# snx12 – Sorting nexin 12, Danio rerio

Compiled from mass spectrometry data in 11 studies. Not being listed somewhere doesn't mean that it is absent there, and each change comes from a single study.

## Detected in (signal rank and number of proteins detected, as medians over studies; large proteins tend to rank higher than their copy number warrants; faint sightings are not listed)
- ventricle [#870 of 5000 (1 study)]
- liver [#960 of 5200 (1 study)]
- atrium [#980 of 5300 (1 study)]
- PAC2 cells [#1300 of 6400 (1 study)]
- medulla oblongata [#390 of 580 (1 study)]
- larva [#1300 of 6000 (1 study)]
- heart atrium [#550 of 830 (1 study)]
- endothelial cells [#980 of 2000 (1 study)]
- embryo [#1700 of 3800 (1 study)]
- eye [#1500 of 2700 (1 study)]
- sperm [#2300 of 4700 (1 study)]
- larval trunk [#3000 of 5700 (1 study)]